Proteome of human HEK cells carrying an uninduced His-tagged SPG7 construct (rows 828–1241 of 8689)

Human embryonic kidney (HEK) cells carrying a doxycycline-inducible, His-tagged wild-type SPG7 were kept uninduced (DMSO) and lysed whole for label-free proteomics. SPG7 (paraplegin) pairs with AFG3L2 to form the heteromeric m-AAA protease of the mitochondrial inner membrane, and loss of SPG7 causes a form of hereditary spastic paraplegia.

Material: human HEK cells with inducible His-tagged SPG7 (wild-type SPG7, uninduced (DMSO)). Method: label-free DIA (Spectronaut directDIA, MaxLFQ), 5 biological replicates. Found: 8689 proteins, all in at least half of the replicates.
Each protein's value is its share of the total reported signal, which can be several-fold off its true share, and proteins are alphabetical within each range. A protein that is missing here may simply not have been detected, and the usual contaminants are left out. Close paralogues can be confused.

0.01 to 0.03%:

| gene name | accession | protein name |
| --- | --- | --- |
| AAAS | Q9NRG9 | Aladin |
| AARS2 | Q5JTZ9 | Alanine--tRNA ligase, mitochondrial |
| ACACA | Q13085 | Acetyl-CoA carboxylase 1 |
| ACADSB | P45954 | Short/branched chain specific acyl-CoA dehydrogenase, mitochondrial |
| ACADVL | P49748 | Very long-chain specific acyl-CoA dehydrogenase, mitochondrial |
| ACOT1 | Q86TX2 | Acyl-coenzyme A thioesterase 1 |
| ACSL3 | O95573 | Fatty acid CoA ligase Acsl3 |
| ACTL6A | O96019 | Actin-like protein 6A |
| ACTN1 | P12814 | Alpha-actinin-1 |
| ADD1 | P35611 | Alpha-adducin |
| ADD3 | Q9UEY8 | Gamma-adducin |
| ADISSP | Q9GZN8 | Adipose-secreted signaling protein |
| AGK | Q53H12 | Acylglycerol kinase, mitochondrial |
| AGL | P35573 | Glycogen debranching enzyme |
| AIP | O00170 | AH receptor-interacting protein |
| AKAP12 | Q02952 | A-kinase anchor protein 12 |
| AKR1B1 | P15121 | Aldo-keto reductase family 1 member B1 |
| ALDH1B1 | P30837 | Aldehyde dehydrogenase X, mitochondrial |
| ALDH3A2 | P51648 | Aldehyde dehydrogenase family 3 member A2 |
| ALDH9A1 | P49189 | 4-trimethylaminobutyraldehyde dehydrogenase |
| ALYREF | Q86V81 | THO complex subunit 4 |
| ANAPC7 | Q9UJX3 | Anaphase-promoting complex subunit 7 |
| ANKRD17 | O75179 | Ankyrin repeat domain-containing protein 17 |
| ANP32B | Q92688 | Acidic leucine-rich nuclear phosphoprotein 32 family member B |
| ANXA4 | P09525 | Annexin A4 |
| AP2A1 | O95782 | AP-2 complex subunit alpha-1 |
| AP2B1 | P63010 | AP-2 complex subunit beta |
| AP2M1 | Q96CW1 | AP-2 complex subunit mu |
| AP3D1 | O14617 | AP-3 complex subunit delta-1 |
| APEH | P13798 | Acylamino-acid-releasing enzyme |
| APOO | Q9BUR5 | MICOS complex subunit MIC26 |
| AQR | O60306 | RNA helicase aquarius |
| ARF6 | P62330 | ADP-ribosylation factor 6 |
| ARFGAP1 | Q8N6T3 | ADP-ribosylation factor GTPase-activating protein 1 |
| ARFGAP2 | Q8N6H7 | ADP-ribosylation factor GTPase-activating protein 2 |
| ARL3 | P36405 | ADP-ribosylation factor-like protein 3 |
| ARL6IP4 | Q66PJ3 | ADP-ribosylation factor-like protein 6-interacting protein 4 |
| ARPC5 | O15511 | Actin-related protein 2/3 complex subunit 5 |
| ARPC5L | Q9BPX5 | Actin-related protein 2/3 complex subunit 5-like protein |
| ATAD3A | Q9NVI7 | ATPase family AAA domain-containing protein 3A |
| ATP1B1 | P05026 | Sodium/potassium-transporting ATPase subunit beta-1 |
| ATP6V0A1 | Q93050 | V-type proton ATPase 116 kDa subunit a 1 |
| ATP6V0D1 | P61421 | V-type proton ATPase subunit d 1 |
| ATP6V1A | P38606 | V-type proton ATPase catalytic subunit A |
| ATP6V1G1 | O75348 | V-type proton ATPase subunit G 1 |
| ATXN10 | Q9UBB4 | Ataxin-10 |
| BAG6 | P46379 | Large proline-rich protein BAG6 |
| BCLAF1 | Q9NYF8 | Bcl-2-associated transcription factor 1 |
| BLVRB | P30043 | Flavin reductase (NADPH) |
| BMS1 | Q14692 | Ribosome biogenesis protein BMS1 homolog |
| BNIP1 | Q12981 | Vesicle transport protein SEC20 |
| BZW1 | Q7L1Q6 | eIF5-mimic protein 2 |
| CALM1/CALM2/CALM3 | P0DP23 | Calmodulin-1 |
| CAPN2 | P17655 | Calpain-2 catalytic subunit |
| CAPZA2 | P47755 | F-actin-capping protein subunit alpha-2 |
| CARHSP1 | Q9Y2V2 | Calcium-regulated heat-stable protein 1 |
| CARS1 | P49589 | Cysteine--tRNA ligase, cytoplasmic |
| CAT | P04040 | Catalase |
| CBS | P35520 | Cystathionine beta-synthase |
| CCDC43 | Q96MW1 | Coiled-coil domain-containing protein 43 |
| CDC123 | O75794 | Translation initiation factor eIF2 assembly protein |
| CFAP20 | Q9Y6A4 | Cilia- and flagella-associated protein 20 |
| CHMP4B | Q9H444 | Charged multivesicular body protein 4b |
| CHTOP | Q9Y3Y2 | Chromatin target of PRMT1 protein |
| CIAPIN1 | Q6FI81 | Anamorsin |
| CKMT1A | P12532 | Creatine kinase U-type, mitochondrial |
| CLNS1A | P54105 | Methylosome subunit pICln |
| CLPB | Q9H078 | Mitochondrial disaggregase |
| CLUH | O75153 | Clustered mitochondria protein homolog |
| CMC1 | Q7Z7K0 | COX assembly mitochondrial protein homolog |
| CNDP2 | Q96KP4 | Cytosolic non-specific dipeptidase |
| CNPY2 | Q9Y2B0 | Protein canopy homolog 2 |
| COA3 | Q9Y2R0 | Cytochrome c oxidase assembly factor 3 homolog, mitochondrial |
| COPG2 | Q9UBF2 | Coatomer subunit gamma-2 |
| COPS2 | P61201 | COP9 signalosome complex subunit 2 |
| CPD | O75976 | Carboxypeptidase D |
| CPSF7 | Q8N684 | Cleavage and polyadenylation specificity factor subunit 7 |
| CSNK2A1 | P68400 | Casein kinase II subunit alpha |
| CSNK2A2 | P19784 | Casein kinase II subunit alpha' |
| CTBP2 | P56545 | C-terminal-binding protein 2 |
| CTNNA1 | P35221 | Catenin alpha-1 |
| CTNND1 | O60716 | Catenin delta-1 |
| CTPS2 | Q9NRF8 | CTP synthase 2 |
| CTTN | Q14247 | Src substrate cortactin |
| CUL3 | Q13618 | Cullin-3 |
| CUTC | Q9NTM9 | Copper homeostasis protein cutC homolog |
| CYB5B | O43169 | Cytochrome b5 type B |
| CYCS | P99999 | Cytochrome c |
| CYFIP1 | Q7L576 | Cytoplasmic FMR1-interacting protein 1 |
| CYP51A1 | Q16850 | Lanosterol 14-alpha demethylase |
| DAP3 | P51398 | Small ribosomal subunit protein mS29 |
| DARS2 | Q6PI48 | Aspartate--tRNA ligase, mitochondrial |
| DBN1 | Q16643 | Drebrin |
| DCTN1 | Q14203 | Dynactin subunit 1 |
| DCXR | Q7Z4W1 | L-xylulose reductase |
| DDX23 | Q9BUQ8 | Probable ATP-dependent RNA helicase DDX23 |
| DDX27 | Q96GQ7 | Probable ATP-dependent RNA helicase DDX27 |
| DDX56 | Q9NY93 | Probable ATP-dependent RNA helicase DDX56 |
| DHX16 | O60231 | Pre-mRNA-splicing factor ATP-dependent RNA helicase DHX16 |
| DKC1 | O60832 | H/ACA ribonucleoprotein complex subunit DKC1 |
| DNAJB6 | O75190 | DnaJ homolog subfamily B member 6 |
| DNAJC2 | Q99543 | DnaJ homolog subfamily C member 2 |
| DNAJC8 | O75937 | DnaJ homolog subfamily C member 8 |
| DNAJC9 | Q8WXX5 | DnaJ homolog subfamily C member 9 |
| DNM1L | O00429 | Dynamin-1-like protein |
| DNTTIP2 | Q5QJE6 | Deoxynucleotidyltransferase terminal-interacting protein 2 |
| DPM1 | O60762 | Dolichol-phosphate mannosyltransferase subunit 1 |
| DPYSL3 | Q14195 | Dihydropyrimidinase-related protein 3 |
| DSP | P15924 | Desmoplakin |
| DSTN | P60981 | Destrin |
| DTYMK | P23919 | Thymidylate kinase |
| DUT | P33316 | Deoxyuridine 5'-triphosphate nucleotidohydrolase, mitochondrial |
| DYNC1LI1 | Q9Y6G9 | Cytoplasmic dynein 1 light intermediate chain 1 |
| EBP | Q15125 | 3-beta-hydroxysteroid-Delta(8),Delta(7)-isomerase |
| EEA1 | Q15075 | Early endosome antigen 1 |
| EEF1B2 | P24534 | Elongation factor 1-beta |
| EGLN1 | Q9GZT9 | Egl nine homolog 1 |
| EHD4 | Q9H223 | EH domain-containing protein 4 |
| EIF2B4 | Q9UI10 | Translation initiation factor eIF2B subunit delta |
| EIF3J | O75822 | Eukaryotic translation initiation factor 3 subunit J |
| EIF4E | P06730 | Eukaryotic translation initiation factor 4E |
| ELAC2 | Q9BQ52 | Zinc phosphodiesterase ELAC protein 2 |
| ELOC | Q15369 | Elongin-C |
| ELP1 | O95163 | Elongator complex protein 1 |
| EML4 | Q9HC35 | Echinoderm microtubule-associated protein-like 4 |
| EPHX1 | P07099 | Epoxide hydrolase 1 |
| ERH | P84090 | Enhancer of rudimentary homolog |
| ESYT1 | Q9BSJ8 | Extended synaptotagmin-1 |
| FAM50A | Q14320 | Protein FAM50A |
| FAM98B | Q52LJ0 | Protein FAM98B |
| FDFT1 | P37268 | Squalene synthase |
| FH | P07954 | Fumarate hydratase, mitochondrial |
| FIGNL1 | Q6PIW4 | Fidgetin-like protein 1 |
| FIS1 | Q9Y3D6 | Mitochondrial fission 1 protein |
| FKBP2 | P26885 | Peptidyl-prolyl cis-trans isomerase FKBP2 |
| FLOT1 | O75955 | Flotillin-1 |
| FLOT2 | Q14254 | Flotillin-2 |
| FSCN1 | Q16658 | Fascin |
| FUBP3 | Q96I24 | Far upstream element-binding protein 3 |
| FUNDC2 | Q9BWH2 | FUN14 domain-containing protein 2 |
| GALNT2 | Q10471 | Polypeptide N-acetylgalactosaminyltransferase 2 |
| GATD3 | P0DPI2 | Glutamine amidotransferase-like class 1 domain-containing protein 3, mitochondrial |
| GCLM | P48507 | Glutamate--cysteine ligase regulatory subunit |
| GEMIN5 | Q8TEQ6 | Gem-associated protein 5 |
| GFM1 | Q96RP9 | Elongation factor G, mitochondrial |
| GGCT | O75223 | Gamma-glutamylcyclotransferase |
| GIGYF2 | Q6Y7W6 | GRB10-interacting GYF protein 2 |
| GK | P32189 | Glycerol kinase |
| GLA | P06280 | Alpha-galactosidase A |
| GNA11 | P29992 | Guanine nucleotide-binding protein subunit alpha-11 |
| GNL1 | P36915 | Guanine nucleotide-binding protein-like 1 |
| GNL2 | Q13823 | Nucleolar GTP-binding protein 2 |
| GNL3 | Q9BVP2 | Guanine nucleotide-binding protein-like 3 |
| GOT1 | P17174 | Aspartate aminotransferase, cytoplasmic |
| GPD2 | P43304 | Glycerol-3-phosphate dehydrogenase, mitochondrial |
| GPKOW | Q92917 | G-patch domain and KOW motifs-containing protein |
| GSK3A | P49840 | Glycogen synthase kinase-3 alpha |
| GSTM3 | P21266 | Glutathione S-transferase Mu 3 |
| H1-10 | Q92522 | Histone H1.10 |
| HAGH | Q16775 | Hydroxyacylglutathione hydrolase, mitochondrial |
| HNRNPH1 | P31943 | Heterogeneous nuclear ribonucleoprotein H |
| HTATSF1 | O43719 | 17S U2 SnRNP complex component HTATSF1 |
| IDH2 | P48735 | Isocitrate dehydrogenase [NADP], mitochondrial |
| IK | Q13123 | Protein Red |
| IKBIP | Q70UQ0 | Inhibitor of nuclear factor kappa-B kinase-interacting protein |
| IMPA1 | P29218 | Inositol monophosphatase 1 |
| IMPDH1 | P20839 | Inosine-5'-monophosphate dehydrogenase 1 |
| IST1 | P53990 | IST1 homolog |
| ITGB1 | P05556 | Integrin beta-1 |
| IVD | P26440 | Isovaleryl-CoA dehydrogenase, mitochondrial |
| JAGN1 | Q8N5M9 | Protein jagunal homolog 1 |
| JUP | P14923 | Junction plakoglobin |
| KCTD8 | Q6ZWB6 | BTB/POZ domain-containing protein KCTD8 |
| KIF11 | P52732 | Kinesin-like protein KIF11 |
| KIF1A | Q12756 | Kinesin-like protein KIF1A |
| KIF4A | O95239 | Chromosome-associated kinesin KIF4A |
| KIFBP | Q96EK5 | KIF-binding protein |
| KLC1 | Q07866 | Kinesin light chain 1 |
| KNL1 | Q8NG31 | Outer kinetochore KNL1 complex subunit KNL1 |
| KPNA3 | O00505 | Importin subunit alpha-4 |
| KPNA6 | O60684 | Importin subunit alpha-7 |
| KRR1 | Q13601 | KRR1 small subunit processome component homolog |
| KTN1 | Q86UP2 | Kinectin |
| LARP4 | Q71RC2 | La-related protein 4 |
| LARP4B | Q92615 | La-related protein 4B |
| LAS1L | Q9Y4W2 | Ribosomal biogenesis protein LAS1L |
| LIMA1 | Q9UHB6 | LIM domain and actin-binding protein 1 |
| LONP1 | P36776 | Lon protease homolog, mitochondrial |
| LRBA | P50851 | Lipopolysaccharide-responsive and beige-like anchor protein |
| LSM12 | Q3MHD2 | Protein LSM12 |
| LSM3 | P62310 | U6 snRNA-associated Sm-like protein LSm3 |
| LUC7L | Q9NQ29 | Putative RNA-binding protein Luc7-like 1 |
| LUC7L3 | O95232 | Luc7-like protein 3 |
| MACF1 | Q9UPN3 | Microtubule-actin cross-linking factor 1, isoforms 1/2/3/4/5 |
| MAGOH | P61326 | Protein mago nashi homolog |
| MAP1LC3B2/MAP1LC3B | A6NCE7 | Microtubule-associated protein 1 light chain 3 beta 2 |
| MAPK1 | P28482 | Mitogen-activated protein kinase 1 |
| MCCC2 | Q9HCC0 | Methylcrotonoyl-CoA carboxylase beta chain, mitochondrial |
| ME1 | P48163 | NADP-dependent malic enzyme |
| MOV10 | Q9HCE1 | Helicase MOV-10 |
| MRPL45 | Q9BRJ2 | Large ribosomal subunit protein mL45 |
| MRPS18B | Q9Y676 | Small ribosomal subunit protein mS40 |
| MRPS22 | P82650 | Small ribosomal subunit protein mS22 |
| MRPS23 | Q9Y3D9 | Small ribosomal subunit protein mS23 |
| MRPS26 | Q9BYN8 | Small ribosomal subunit protein mS26 |
| MRPS7 | Q9Y2R9 | Small ribosomal subunit protein uS7m |
| MRTO4 | Q9UKD2 | mRNA turnover protein 4 homolog |
| MTDH | Q86UE4 | Protein LYRIC |
| MTHFD1L | Q6UB35 | Monofunctional C1-tetrahydrofolate synthase, mitochondrial |
| MYG1 | Q9HB07 | MYG1 exonuclease |
| NAA10 | P41227 | N-alpha-acetyltransferase 10 |
| NAA15 | Q9BXJ9 | N-alpha-acetyltransferase 15, NatA auxiliary subunit |
| NANS | Q9NR45 | N-acetylneuraminate-9-phosphate synthase |
| NCAPD2 | Q15021 | Condensin complex subunit 1 |
| NCBP1 | Q09161 | Nuclear cap-binding protein subunit 1 |
| NCKAP1 | Q9Y2A7 | Nck-associated protein 1 |
| NCLN | Q969V3 | BOS complex subunit NCLN |
| NCOA5 | Q9HCD5 | Nuclear receptor coactivator 5 |
| NDUFA10 | O95299 | NADH dehydrogenase [ubiquinone] 1 alpha subcomplex subunit 10, mitochondrial |
| NDUFV1 | P49821 | NADH dehydrogenase [ubiquinone] flavoprotein 1, mitochondrial |
| NHLRC2 | Q8NBF2 | NHL repeat-containing protein 2 |
| NOC3L | Q8WTT2 | Nucleolar complex protein 3 homolog |
| NOMO2 | Q5JPE7 | BOS complex subunit NOMO2 |
| NRAS | P01111 | GTPase NRas |
| NUDCD2 | Q8WVJ2 | NudC domain-containing protein 2 |
| NUDT4 | Q9NZJ9 | Diphosphoinositol polyphosphate phosphohydrolase 2 |
| NUDT5 | Q9UKK9 | ADP-sugar pyrophosphatase |
| NUP133 | Q8WUM0 | Nuclear pore complex protein Nup133 |
| NUP188 | Q5SRE5 | Nucleoporin NUP188 |
| NUP210 | Q8TEM1 | Nuclear pore membrane glycoprotein 210 |
| NUP214 | P35658 | Nuclear pore complex protein Nup214 |
| NUP50 | Q9UKX7 | Nuclear pore complex protein Nup50 |
| NUP88 | Q99567 | Nuclear pore complex protein Nup88 |
| NUP98 | P52948 | Nuclear pore complex protein Nup98-Nup96 |
| OCIAD1 | Q9NX40 | OCIA domain-containing protein 1 |
| OCLN | Q16625 | Occludin |
| OCRL | Q01968 | Inositol polyphosphate 5-phosphatase OCRL |
| OTUB1 | Q96FW1 | Ubiquitin thioesterase OTUB1 |
| OXSR1 | O95747 | Serine/threonine-protein kinase OSR1 |
| P3H1 | Q32P28 | Prolyl 3-hydroxylase 1 |
| PAF1 | Q8N7H5 | RNA polymerase II-associated factor 1 homolog |
| PAFAH1B1 | P43034 | Platelet-activating factor acetylhydrolase IB subunit beta |
| PAFAH1B3 | Q15102 | Platelet-activating factor acetylhydrolase IB subunit alpha1 |
| PAK2 | Q13177 | Serine/threonine-protein kinase PAK 2 |
| PBDC1 | Q9BVG4 | Protein PBDC1 |
| PBK | Q96KB5 | Lymphokine-activated killer T-cell-originated protein kinase |
| PDCD11 | Q14690 | Protein RRP5 homolog |
| PDLIM5 | Q96HC4 | PDZ and LIM domain protein 5 |
| PDS5A | Q29RF7 | Sister chromatid cohesion protein PDS5 homolog A |
| PELP1 | Q8IZL8 | Proline-, glutamic acid- and leucine-rich protein 1 |
| PEPD | P12955 | Xaa-Pro dipeptidase |
| PITRM1 | Q5JRX3 | Presequence protease, mitochondrial |
| PKN2 | Q16513 | Serine/threonine-protein kinase N2 |
| PNPT1 | Q8TCS8 | Polyribonucleotide nucleotidyltransferase 1, mitochondrial |
| POLDIP2 | Q9Y2S7 | Polymerase delta-interacting protein 2 |
| POLR1C | O15160 | DNA-directed RNA polymerases I and III subunit RPAC1 |
| POLR2B | P30876 | DNA-directed RNA polymerase II subunit RPB2 |
| POLR2C | P19387 | DNA-directed RNA polymerase II subunit RPB3 |
| PPAT | Q06203 | Amidophosphoribosyltransferase |
| PPP1R12A | O14974 | Protein phosphatase 1 regulatory subunit 12A |
| PPP5C | P53041 | Serine/threonine-protein phosphatase 5 |
| PRPF40A | O75400 | Pre-mRNA-processing factor 40 homolog A |
| PRPS1 | P60891 | Ribose-phosphate pyrophosphokinase 1 |
| PSMC6 | P62333 | 26S proteasome regulatory subunit 10B |
| PSMD4 | P55036 | 26S proteasome non-ATPase regulatory subunit 4 |
| PSME3 | P61289 | Proteasome activator complex subunit 3 |
| PSMG1 | O95456 | Proteasome assembly chaperone 1 |
| PSPC1 | Q8WXF1 | Paraspeckle component 1 |
| PSPH | P78330 | Phosphoserine phosphatase |
| PTPA | Q15257 | Serine/threonine-protein phosphatase 2A activator |
| PTPN1 | P18031 | Tyrosine-protein phosphatase non-receptor type 1 |
| PTPN11 | Q06124 | Tyrosine-protein phosphatase non-receptor type 11 |
| PURA | Q00577 | Transcriptional activator protein Pur-alpha |
| PUS1 | Q9Y606 | Pseudouridylate synthase 1 homolog |
| PWP2 | Q15269 | Periodic tryptophan protein 2 homolog |
| PYGL | P06737 | Glycogen phosphorylase, liver form |
| QNG1 | Q5T6V5 | Queuosine 5'-phosphate N-glycosylase/hydrolase |
| RAB14 | P61106 | Ras-related protein Rab-14 |
| RAB2A | P61019 | Ras-related protein Rab-2A |
| RAB33B | Q9H082 | Ras-related protein Rab-33B |
| RAB35 | Q15286 | Ras-related protein Rab-35 |
| RALA | P11233 | Ras-related protein Ral-A |
| RANBP2 | P49792 | E3 SUMO-protein ligase RanBP2 |
| RBM15 | Q96T37 | RNA-binding protein 15 |
| RBM22 | Q9NW64 | Pre-mRNA-splicing factor RBM22 |
| RBM26 | Q5T8P6 | RNA-binding protein 26 |
| RBM4 | Q9BWF3 | RNA-binding protein 4 |
| RFC4 | P35249 | Replication factor C subunit 4 |
| RFC5 | P40937 | Replication factor C subunit 5 |
| RNPEP | Q9H4A4 | Aminopeptidase B |
| RNPS1 | Q15287 | RNA-binding protein with serine-rich domain 1 |
| RPA2 | P15927 | Replication protein A 32 kDa subunit |
| RPL10 | P27635 | Large ribosomal subunit protein uL16 |
| RPL15 | P61313 | Large ribosomal subunit protein eL15 |
| RPL18A | Q02543 | Large ribosomal subunit protein eL20 |
| RPL27 | P61353 | Large ribosomal subunit protein eL27 |
| RPL7L1 | Q6DKI1 | Ribosomal protein uL30-like |
| RPRD1A | Q96P16 | Regulation of nuclear pre-mRNA domain-containing protein 1A |
| RPRD1B | Q9NQG5 | Regulation of nuclear pre-mRNA domain-containing protein 1B |
| RPS19 | P39019 | Small ribosomal subunit protein eS19 |
| RRP1 | P56182 | Ribosomal RNA processing protein 1 homolog A |
| RRP12 | Q5JTH9 | RRP12-like protein |
| RRS1 | Q15050 | Ribosome biogenesis regulatory protein homolog |
| RTF1 | Q92541 | RNA polymerase-associated protein RTF1 homolog |
| RTRAF | Q9Y224 | RNA transcription, translation and transport factor protein |
| S100A10 | P60903 | Protein S100-A10 |
| S100A13 | Q99584 | Protein S100-A13 |
| SAMHD1 | Q9Y3Z3 | Deoxynucleoside triphosphate triphosphohydrolase SAMHD1 |
| SAMM50 | Q9Y512 | Sorting and assembly machinery component 50 homolog |
| SARS2 | Q9NP81 | Serine--tRNA ligase, mitochondrial |
| SART3 | Q15020 | Spliceosome associated factor 3, U4/U6 recycling protein |
| SCFD1 | Q8WVM8 | Sec1 family domain-containing protein 1 |
| SCRIB | Q14160 | Protein scribble homolog |
| SDHA | P31040 | Succinate dehydrogenase [ubiquinone] flavoprotein subunit, mitochondrial |
| SEC23A | Q15436 | Protein transport protein Sec23A |
| SEC31A | O94979 | Protein transport protein Sec31A |
| SEC61A1 | P61619 | Protein transport protein Sec61 subunit alpha isoform 1 |
| SEC63 | Q9UGP8 | Translocation protein SEC63 homolog |
| SEPTIN7 | Q16181 | Septin-7 |
| SEPTIN9 | Q9UHD8 | Septin-9 |
| SET | Q01105 | Protein SET |
| SGTA | O43765 | Small glutamine-rich tetratricopeptide repeat-containing protein alpha |
| SKIC3 | Q6PGP7 | Superkiller complex protein 3 |
| SLC12A2 | P55011 | Solute carrier family 12 member 2 |
| SLC25A1 | P53007 | Tricarboxylate transport protein, mitochondrial |
| SLC25A11 | Q02978 | Mitochondrial 2-oxoglutarate/malate carrier protein |
| SLC25A13 | Q9UJS0 | Electrogenic aspartate/glutamate antiporter SLC25A13, mitochondrial |
| SLC25A6 | P12236 | ADP/ATP translocase 3 |
| SLIRP | Q9GZT3 | SRA stem-loop-interacting RNA-binding protein, mitochondrial |
| SLK | Q9H2G2 | STE20-like serine/threonine-protein kinase |
| SMU1 | Q2TAY7 | WD40 repeat-containing protein SMU1 |
| SNAP23 | O00161 | Synaptosomal-associated protein 23 |
| SNRNP70 | P08621 | U1 small nuclear ribonucleoprotein 70 kDa |
| SNRPE | P62304 | Small nuclear ribonucleoprotein E |
| SNTB2 | Q13425 | Beta-2-syntrophin |
| SNX6 | Q9UNH7 | Sorting nexin-6 |
| SORT1 | Q99523 | Sortilin |
| SPART | Q8N0X7 | Spartin |
| SRP72 | O76094 | Signal recognition particle subunit SRP72 |
| SRPRA | P08240 | Signal recognition particle receptor subunit alpha |
| SRPRB | Q9Y5M8 | Signal recognition particle receptor subunit beta |
| SSBP1 | Q04837 | Single-stranded DNA-binding protein, mitochondrial |
| SSR4 | P51571 | Translocon-associated protein subunit delta |
| STAT1 | P42224 | Signal transducer and activator of transcription 1-alpha/beta |
| STOML2 | Q9UJZ1 | Stomatin-like protein 2, mitochondrial |
| STT3B | Q8TCJ2 | Dolichyl-diphosphooligosaccharide--protein glycosyltransferase subunit STT3B |
| SUCLG2 | Q96I99 | Succinate--CoA ligase [GDP-forming] subunit beta, mitochondrial |
| SUGT1 | Q9Y2Z0 | Protein SGT1 homolog |
| SULT1A1 | P50225 | Sulfotransferase 1A1 |
| SUPT4H1 | P63272 | Transcription elongation factor SPT4 |
| SURF4 | O15260 | Surfeit locus protein 4 |
| SYNJ1 | O43426 | Synaptojanin-1 |
| TARS2 | Q9BW92 | Threonine--tRNA ligase, mitochondrial |
| TBC1D15 | Q8TC07 | TBC1 domain family member 15 |
| TCEA1 | P23193 | Transcription elongation factor A protein 1 |
| TFAM | Q00059 | Transcription factor A, mitochondrial |
| THOC1 | Q96FV9 | THO complex subunit 1 |
| TIMM44 | O43615 | Mitochondrial import inner membrane translocase subunit TIM44 |
| TJP1 | Q07157 | Tight junction protein 1 |
| TLE3 | Q04726 | Transducin-like enhancer protein 3 |
| TMED9 | Q9BVK6 | Transmembrane emp24 domain-containing protein 9 |
| TMEM160 | Q9NX00 | Transmembrane protein 160 |
| TMEM43 | Q9BTV4 | Transmembrane protein 43 |
| TMTC3 | Q6ZXV5 | Protein O-mannosyl-transferase TMTC3 |
| TMX3 | Q96JJ7 | Protein disulfide-isomerase TMX3 |
| TNPO3 | Q9Y5L0 | Transportin-3 |
| TOMM22 | Q9NS69 | Mitochondrial import receptor subunit TOM22 homolog |
| TOMM34 | Q15785 | Mitochondrial import receptor subunit TOM34 |
| TOMM70 | O94826 | Mitochondrial import receptor subunit TOM70 |
| TPD52 | P55327 | Tumor protein D52 |
| TPM1 | P09493 | Tropomyosin alpha-1 chain |
| TPP2 | P29144 | Tripeptidyl-peptidase 2 |
| TRAP1 | Q12931 | Heat shock protein 75 kDa, mitochondrial |
| TRIP13 | Q15645 | Pachytene checkpoint protein 2 homolog |
| TRIR | Q9BQ61 | Telomerase RNA component interacting RNase |
| TRMT10C | Q7L0Y3 | tRNA methyltransferase 10 homolog C |
| TSN | Q15631 | Translin |
| TST | Q16762 | Thiosulfate sulfurtransferase |
| TUBB6 | Q9BUF5 | Tubulin beta-6 chain |
| TWF1 | Q12792 | Twinfilin-1 |
| TXLNA | P40222 | Alpha-taxilin |
| TXNL1 | O43396 | Thioredoxin-like protein 1 |
| UBA6 | A0AVT1 | Ubiquitin-like modifier-activating enzyme 6 |
| UBAP2L | Q14157 | Ubiquitin-associated protein 2-like |
| UBE2E1/UBE2E3/UBE2E2 | P51965 | Ubiquitin-conjugating enzyme E2 E1 |
| UBE2I | P63279 | SUMO-conjugating enzyme UBC9 |
| UBE2V1 | Q13404 | Ubiquitin-conjugating enzyme E2 variant 1 |
| UBR4 | Q5T4S7 | E3 ubiquitin-protein ligase UBR4 |
| UFD1 | Q92890 | Ubiquitin recognition factor in ER-associated degradation protein 1 |
| UGDH | O60701 | UDP-glucose 6-dehydrogenase |
| UGGT1 | Q9NYU2 | UDP-glucose:glycoprotein glucosyltransferase 1 |
| UMPS | P11172 | Uridine 5'-monophosphate synthase |
| UNC45A | Q9H3U1 | Protein unc-45 homolog A |
| USO1 | O60763 | General vesicular transport factor p115 |
| USP7 | Q93009 | Ubiquitin carboxyl-terminal hydrolase 7 |
| UTP14A | Q9BVJ6 | U3 small nucleolar RNA-associated protein 14 homolog A |
| UTP18 | Q9Y5J1 | U3 small nucleolar RNA-associated protein 18 homolog |
| UTP3 | Q9NQZ2 | Something about silencing protein 10 |
| VMA21 | Q3ZAQ7 | Vacuolar ATPase assembly integral membrane protein VMA21 |
| VPS35 | Q96QK1 | Vacuolar protein sorting-associated protein 35 |
| VRK1 | Q99986 | Serine/threonine-protein kinase VRK1 |
| WARS1 | P23381 | Tryptophan--tRNA ligase, cytoplasmic |
| WBP11 | Q9Y2W2 | WW domain-binding protein 11 |
| WDR12 | Q9GZL7 | Ribosome biogenesis protein WDR12 |
| WDR3 | Q9UNX4 | WD repeat-containing protein 3 |
| WDR44 | Q5JSH3 | WD repeat-containing protein 44 |
| XPO1 | O14980 | Exportin-1 |
| YLPM1 | P49750 | YLP motif-containing protein 1 |
| YME1L1 | Q96TA2 | ATP-dependent zinc metalloprotease YME1L1 |
| ZC3H11A | O75152 | Zinc finger CCCH domain-containing protein 11A |
| ZC3H15 | Q8WU90 | Zinc finger CCCH domain-containing protein 15 |
| ZFR | Q96KR1 | Zinc finger RNA-binding protein |
| ZMPSTE24 | O75844 | CAAX prenyl protease 1 homolog |
| ZNF598 | Q86UK7 | E3 ubiquitin-protein ligase ZNF598 |